# Plasma lipids of fasted male C57BL/6 mice after 6 h at 4°C versus room temperature (negative-mode lipidomics)

Male mice were kept without food for six hours at either room temperature or 4°C. Plasma was drawn through an arterial catheter and analysed by reversed-phase LC-MS in negative ion mode. During acute cold, brown fat and muscle burn fatty acids released from white adipose tissue to make heat. Acylcarnitines are the form in which fatty acids enter mitochondria for oxidation.

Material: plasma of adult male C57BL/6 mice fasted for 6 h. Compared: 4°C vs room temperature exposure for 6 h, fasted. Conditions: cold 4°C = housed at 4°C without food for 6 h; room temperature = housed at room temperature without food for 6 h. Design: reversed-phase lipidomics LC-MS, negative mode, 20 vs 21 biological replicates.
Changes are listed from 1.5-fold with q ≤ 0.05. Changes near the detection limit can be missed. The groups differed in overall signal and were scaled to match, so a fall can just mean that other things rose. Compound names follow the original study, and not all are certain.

Of 74 compounds compared, 4 were higher and 6 lower in “cold 4°C” than in “room temperature”.

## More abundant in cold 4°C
metabolite	fold	same_direction_in
CAR 14:2	3.7×	20/20
CAR 14:1	2.4×	20/20
CAR 16:2	1.6×	20/20
CAR 16:1	1.5×	19/20

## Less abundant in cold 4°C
metabolite	fold	same_direction_in
PI 38:6	1.8×	20/20
PI 42:6	1.8×	20/20
PI 36:5	1.7×	19/20
PI 36:4	1.6×	20/20
PI 38:1	1.6×	20/20
PI 40:4	1.5×	18/20

Several long-chain acylcarnitines with unsaturated chains rise in the cold (C14:2, C14:1, C16:2 and C16:1). This matches the surge in fatty acid oxidation that drives thermogenesis. A group of phosphatidylinositols, mostly polyunsaturated species, is lower at the same time.